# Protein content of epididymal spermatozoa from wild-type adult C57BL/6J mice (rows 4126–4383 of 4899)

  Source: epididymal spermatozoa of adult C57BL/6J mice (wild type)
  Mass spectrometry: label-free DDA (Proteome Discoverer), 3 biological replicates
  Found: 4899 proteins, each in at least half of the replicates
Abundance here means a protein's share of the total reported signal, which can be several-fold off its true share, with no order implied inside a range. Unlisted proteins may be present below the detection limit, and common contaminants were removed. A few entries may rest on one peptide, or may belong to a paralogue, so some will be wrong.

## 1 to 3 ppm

| gene | protein |
| --- | --- |
| 1600014C10Rik | RIKEN cDNA 1600014C10 gene |
| 1810009J06Rik | RIKEN cDNA 1810009J06 gene |
| Abca15 | ATP-binding cassette, sub-family A member 15 |
| Adra1d | Alpha-1D adrenergic receptor |
| Ago1 | Protein argonaute-1 |
| Agps | Alkylglycerone-phosphate synthase |
| Alg1 | Chitobiosyldiphosphodolichol beta-mannosyltransferase |
| Ankrd53 | Ankyrin repeat domain-containing protein 53 |
| Arglu1 | Arginine and glutamate rich 1 |
| Atad1 | Outer mitochondrial transmembrane helix translocase |
| Ate1 | Arginyl-tRNA--protein transferase 1 |
| Atp2c1 | Calcium-transporting ATPase |
| Atp6v0a2 | V-type proton ATPase 116 kDa subunit a 2 |
| Atxn7l3b | Ataxin-7-like protein 3B |
| Azin2 | Antizyme inhibitor 2 |
| B4galt1 | Beta-1,4-galactosyltransferase 1 |
| Bles03 | UPF0696 protein C11orf68 homolog |
| C1galt1 | Glycoprotein-N-acetylgalactosamine 3-beta-galactosyltransferase 1 |
| Casp7 | Caspase-7 |
| Cc2d1a | Coiled-coil and C2 domain-containing protein 1A |
| Ccdc85c | Coiled-coil domain-containing protein 85C |
| Cdc42bpb | Serine/threonine-protein kinase MRCK beta |
| Cdh13 | Cadherin-13 |
| Cfap97d1 | Sperm axonemal maintenance protein CFAP97D1 |
| Cox7a2l | Cytochrome c oxidase subunit 7A2-like, mitochondrial |
| Cpped1 | Serine/threonine-protein phosphatase CPPED1 |
| Cyb5r4 | Cytochrome b5 reductase 4 |
| Dcakd | Dephospho-CoA kinase domain-containing protein |
| Defb1 | Beta-defensin 1 |
| Dgke | diacylglycerol kinase (ATP) |
| Dhh | Desert hedgehog protein |
| Dpp8 | Dipeptidyl peptidase 8 |
| Ebp | 3-beta-hydroxysteroid-Delta(8),Delta(7)-isomerase |
| Eef2k | Eukaryotic elongation factor 2 kinase |
| Ewsr1 | Ewing sarcoma breakpoint region 1 |
| Fank1 | Fibronectin type 3 and ankyrin repeat domains 1 protein |
| Fscn3 | Fascin-3 |
| Fut4 | Alpha-(1,3)-fucosyltransferase 4 |
| Gabarap | Gamma-aminobutyric acid receptor associated protein |
| Gm8024 | Predicted gene 8024 |
| Gprc5a | Retinoic acid-induced protein 3 |
| Gprc5c | G protein-coupled receptor, family C, group 5, member C |
| Hectd1 | E3 ubiquitin-protein ligase HECTD1 |
| Hpca | Neuron-specific calcium-binding protein hippocalcin |
| Hsd17b7 | 3-keto-steroid reductase/17-beta-hydroxysteroid dehydrogenase 7 |
| Idnk | gluconokinase |
| Ifitm3 | Interferon-induced transmembrane protein 3 |
| Ipo9 | Importin 9 |
| Ldb3 | LIM domain binding 3 |
| Lig3 | DNA ligase |
| Lonp2 | Lon protease homolog 2, peroxisomal |
| Lrrc28 | Leucine-rich repeat-containing protein 28 |
| Man1a2 | Mannosidase, alpha, class 1A, member 2 |
| Mark2 | non-specific serine/threonine protein kinase |
| Mfsd10 | Major facilitator superfamily domain containing 10 |
| Minpp1 | Multiple inositol polyphosphate phosphatase 1 |
| Mmaa | Methylmalonic aciduria type A homolog, mitochondrial |
| Mrpl13 | Mitochondrial ribosomal protein L13 |
| Mrps16 | Small ribosomal subunit protein bS16m |
| Mrps2 | Small ribosomal subunit protein uS2m |
| Mrps28 | Small ribosomal subunit protein bS1m |
| Msmo1 | Methylsterol monooxygenase 1 |
| Mterf2 | Transcription termination factor 2, mitochondrial |
| Mtfr1l | Mitochondrial fission regulator |
| Ndufaf7 | Protein arginine methyltransferase NDUFAF7, mitochondrial |
| Nek11 | Serine/threonine-protein kinase Nek11 |
| Nek9 | Serine/threonine-protein kinase Nek9 |
| Nkiras2 | NF-kappa-B inhibitor-interacting Ras-like protein 2 |
| Nkpd1 | NTPase, KAP family P-loop domain containing 1 |
| Nsmf | NMDA receptor synaptonuclear signaling and neuronal migration factor |
| Nudt19 | Acyl-coenzyme A diphosphatase NUDT19 |
| Otud6a | OTU domain-containing protein 6A |
| Pcbp3 | Poly(rC)-binding protein 3 |
| Pde6d | Retinal rod rhodopsin-sensitive cGMP 3',5'-cyclic phosphodiesterase subunit delta |
| Pip4k2a | Phosphatidylinositol 5-phosphate 4-kinase type-2 alpha |
| Plekha3 | Pleckstrin homology domain-containing family A member 3 |
| Plpp1 | Phospholipid phosphatase 1 |
| Polr2c | Polymerase (RNA) II (DNA directed) polypeptide C |
| Ppox | Protoporphyrinogen oxidase |
| Ppp2r5e | Serine/threonine-protein phosphatase 2A 56 kDa regulatory subunit epsilon isoform |
| Pten | Phosphatidylinositol 3,4,5-trisphosphate 3-phosphatase and dual-specificity protein phosphatase PTEN |
| Ptma | Prothymosin alpha |
| Puf60 | Poly(U)-binding-splicing factor PUF60 |
| Q80W69 | Uncharacterized protein C12orf71 homolog |
| Q9CR34 | Uncharacterized protein C5orf52 homolog |
| Rab34 | Ras-related protein Rab-34 |
| Rab3d | Ras-related protein Rab-3D |
| Ralgapb | Ral GTPase activating protein, beta subunit (non-catalytic) |
| Raly | RNA-binding protein Raly |
| Rhob | Rho-related GTP-binding protein RhoB |
| Rnf213 | Ring finger protein 213 |
| Scaf1 | Splicing factor, arginine/serine-rich 19 |
| Sec22a | Vesicle-trafficking protein SEC22a |
| Serpinf1 | Pigment epithelium-derived factor |
| Set | SET nuclear oncogene |
| Sf1 | Splicing factor 1 |
| Slc25a32 | Solute carrier family 25, member 32 |
| Slc26a2 | Solute carrier family 26 (sulfate transporter), member 2 |
| Snrnp40 | U5 small nuclear ribonucleoprotein 40 kDa protein |
| Snrpb2 | U2 small nuclear ribonucleoprotein B'' |
| Snx4 | Sorting nexin 4 |
| Sparc | SPARC |
| Spata9 | Spermatogenesis-associated protein 9 |
| Specc1 | Sperm antigen with calponin homology and coiled-coil domains 1 |
| Sphk2 | Sphingosine kinase 2 |
| Srrm2 | Serine/arginine repetitive matrix protein 2 |
| Srsf6 | Serine/arginine-rich splicing factor 6 |
| Stat6 | Signal transducer and transcription activator 6 |
| Taf15 | TAF15 RNA polymerase II, TATA box binding protein (TBP)-associated factor |
| Tbc1d8b | TBC1 domain family member 8B |
| Tigar | Fructose-2,6-bisphosphatase TIGAR |
| Tmppe | Transmembrane protein with metallophosphoesterase domain |
| Tom1l1 | TOM1-like protein 1 |
| Tprg1l | Tumor protein p63-regulated gene 1-like protein |
| Trabd | TraB domain containing |
| Trim16 | Tripartite motif-containing protein 16 |
| Ube2d2b | Ubiquitin-conjugating enzyme E2 D2B |
| Ube2h | Ubiquitin-conjugating enzyme E2H |
| Ube2r2 | Ubiquitin-conjugating enzyme E2 R2 |
| Ube4b | Ubiquitin conjugation factor E4 B |
| Upk3b | Uroplakin 3B |
| Vcpip1 | Deubiquitinating protein VCPIP1 |
| Wfdc3 | WAP four-disulfide core domain protein 3 |

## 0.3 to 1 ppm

| gene | description |
| --- | --- |
| 2900092C05Rik | RIKEN cDNA 2900092C05 gene |
| 4921504E06Rik | RIKEN cDNA 4921504E06 gene |
| 6820408C15Rik | RIKEN cDNA 6820408C15 gene |
| A2ml1 | Alpha-2-macroglobulin-like protein 1 |
| Acss1 | Acetyl-coenzyme A synthetase 2-like, mitochondrial |
| Adam1a | Disintegrin and metalloproteinase domain-containing protein 1a |
| Adam39 | A disintegrin and metallopeptidase domain 39 |
| Adhfe1 | Hydroxyacid-oxoacid transhydrogenase, mitochondrial |
| Ahcyl2 | Putative adenosylhomocysteinase 3 |
| Aifm2 | Ferroptosis suppressor protein 1 |
| Asb9 | Ankyrin repeat and SOCS box protein 9 |
| Atp6v0d2 | V-type proton ATPase subunit d 2 |
| Brox | BRO1 domain-containing protein BROX |
| Calr3 | Calreticulin-3 |
| Cbx5 | Chromobox protein homolog 5 |
| Ccdc22 | Coiled-coil domain-containing protein 22 |
| Cdc5l | Cell division cycle 5-like protein |
| Chchd7 | Coiled-coil-helix-coiled-coil-helix domain-containing protein 7 |
| Clec12b | C-type lectin domain family 12, member B |
| Cmc4 | Cx9C motif-containing protein 4 |
| Cog8 | Conserved oligomeric Golgi complex subunit 8 |
| Col6a5 | Collagen, type VI, alpha 5 |
| Copz2 | Coatomer subunit zeta-2 |
| Cyb561 | Transmembrane ascorbate-dependent reductase CYB561 |
| Ddx46 | Probable ATP-dependent RNA helicase DDX46 |
| Dpagt1 | UDP-N-acetylglucosamine--dolichyl-phosphate N-acetylglucosaminephosphotransferase |
| Dsp | Desmoplakin |
| Dync2i2 | Cytoplasmic dynein 2 intermediate chain 2 |
| Eif2s3y | Eukaryotic translation initiation factor 2 subunit 3, Y-linked |
| Enpp5 | Ectonucleotide pyrophosphatase/phosphodiesterase family member 5 |
| Epb41l2 | Band 4.1-like protein 2 |
| Exoc2 | Exocyst complex component 2 |
| Fmo1 | Flavin-containing monooxygenase 1 |
| Frk | Tyrosine-protein kinase FRK |
| Gm28778 | N(6)-L-threonylcarbamoyladenine synthase |
| Gm550 | Predicted gene 550 |
| Gnb4 | Guanine nucleotide-binding protein subunit beta-4 |
| Gprasp1 | G-protein coupled receptor-associated sorting protein 1 |
| Gstcd | Glutathione S-transferase C-terminal domain-containing protein |
| Hars2 | Histidine--tRNA ligase, mitochondrial |
| Hccs | Holocytochrome c-type synthase |
| Hspb6 | Heat shock protein beta-6 |
| Ifih1 | Interferon-induced helicase C domain-containing protein 1 |
| Ift74 | Intraflagellar transport protein 74 homolog |
| Kbtbd3 | Kelch repeat and BTB domain-containing protein 3 |
| Kcnab2 | Voltage-gated potassium channel subunit beta-2 |
| Llgl2 | LLGL scribble cell polarity complex component 2 |
| Lpgat1 | Acyl-CoA:lysophosphatidylglycerol acyltransferase 1 |
| Ly6g6c | Lymphocyte antigen 6 complex locus protein G6c |
| Mapk14 | Mitogen-activated protein kinase 14 |
| Marcksl1 | MARCKS-related protein |
| Mboat2 | Membrane-bound glycerophospholipid O-acyltransferase 2 |
| Mff | Mitochondrial fission factor |
| Mocs3 | Adenylyltransferase and sulfurtransferase MOCS3 |
| Mroh3 | Maestro heat-like repeat family member 3 |
| Mrpl1 | Large ribosomal subunit protein uL1m |
| Mrpl12 | Large ribosomal subunit protein bL12m |
| Mrpl28 | Large ribosomal subunit protein bL28m |
| Mrpl48 | Mitochondrial ribosomal protein L48 |
| Mrps23 | Small ribosomal subunit protein mS23 |
| Ms4a5 | MS4a5 protein |
| Msln | Mesothelin |
| Mtpap | Poly(A) RNA polymerase, mitochondrial |
| Mycbp2 | E3 ubiquitin-protein ligase MYCBP2 |
| Myo18a | Myosin XVIIIA |
| Ncapg2 | Condensin-2 complex subunit G2 |
| Nfxl1 | Nuclear transcription factor, X-box binding-like 1 |
| Nsd2 | Histone-lysine N-methyltransferase NSD2 |
| Nsun4 | Sperm head and tail associated protein |
| Ogt | UDP-N-acetylglucosamine--peptide N-acetylglucosaminyltransferase 110 kDa subunit |
| Pafah2 | Platelet-activating factor acetylhydrolase 2, cytoplasmic |
| Pbld2 | Phenazine biosynthesis-like protein domain containing 2 |
| Pde1a | Dual specificity calcium/calmodulin-dependent 3',5'-cyclic nucleotide phosphodiesterase 1A |
| Pdzd4 | PDZ domain-containing protein 4 |
| Pif1 | ATP-dependent DNA helicase PIF1 |
| Pip4p1 | Phosphatidylinositol-4,5-bisphosphate 4-phosphatase |
| Plscr1l1 | Phospholipid scramblase |
| Pnn | Pinin |
| Pnpla6 | Patatin-like phospholipase domain-containing protein 6 |
| Polr2e | DNA-directed RNA polymerases I, II, and III subunit RPABC1 |
| Ppp3cb | Serine/threonine-protein phosphatase |
| Prkacb | cAMP-dependent protein kinase catalytic subunit beta |
| Pspc1 | Paraspeckle component 1 |
| Ralbp1 | RalA-binding protein 1 |
| Rbm25 | RNA-binding protein 25 |
| Rhot2 | Mitochondrial Rho GTPase 2 |
| Ripk1 | Receptor-interacting serine/threonine-protein kinase 1 |
| Rnase4 | Ribonuclease 4 |
| Rnf7 | RING-box protein 2 |
| Rpl39 | Large ribosomal subunit protein eL39 |
| Rrp15 | RRP15-like protein |
| Shtn1 | Shootin-1 |
| Slc26a6 | Solute carrier family 26 member 6 |
| Slc29a1 | Equilibrative nucleoside transporter 1 |
| Slc2a8 | Solute carrier family 2, facilitated glucose transporter member 8 |
| Slc9c1 | Solute carrier family 9 member C1 |
| Slk | STE20-like serine/threonine-protein kinase |
| Smc1a | Structural maintenance of chromosomes protein 1A |
| Snw1 | SNW domain-containing protein 1 |
| Spaca7b | Sperm acrosome associated 7B |
| Spem2 | Uncharacterized protein SPEM2 |
| Sqle | Squalene monooxygenase |
| Suco | SUN domain-containing ossification factor |
| Sumf1 | Sulfatase modifying factor 1 |
| Taco1 | Translational activator of cytochrome c oxidase 1 |
| Tbc1d13 | TBC1 domain family member 13 |
| Tceal3 | Transcription elongation factor A (SII)-like 3 |
| Tcof1 | Treacle protein |
| Thoc3 | THO complex subunit 3 |
| Thy1 | Thy-1 membrane glycoprotein |
| Tmem231 | Transmembrane protein 231 |
| Tmem238 | Transmembrane protein 238 |
| Tmem41a | Transmembrane protein 41A |
| Tmem87a | Transmembrane protein 87A |
| Tmtc3 | dolichyl-phosphate-mannose--protein mannosyltransferase |
| Topaz1 | Protein TOPAZ1 |
| Tppp3 | Tubulin polymerization-promoting protein family member 3 |
| Tprkb | Tp53rk binding protein |
| Tsr2 | Pre-rRNA-processing protein TSR2 homolog |
| Tst | Thiosulfate sulfurtransferase |
| Tstd3 | Thiosulfate sulfurtransferase/rhodanese-like domain-containing protein 3 |
| Ttc27 | Tetratricopeptide repeat protein 27 |
| Uba2 | SUMO-activating enzyme subunit 2 |
| Ubr2 | E3 ubiquitin-protein ligase UBR2 |
| Vcpkmt | Protein N-lysine methyltransferase METTL21D |
| Vps26b | Vacuolar protein sorting-associated protein 26B |
| Vps4a | Vacuolar protein sorting-associated protein 4A |
| Vps53 | Vacuolar protein sorting-associated protein 53 homolog |
| Wdr11 | WD repeat domain 11 |
| Wdr18 | WD repeat-containing protein 18 |
| Yipf6 | Protein YIPF |
| Zc3h15 | Zinc finger CCCH domain-containing protein 15 |
| Zdhhc13 | Palmitoyltransferase |
| Zfyve16 | Zinc finger FYVE domain-containing protein 16 |
| Znf654 | Zinc finger protein 654 |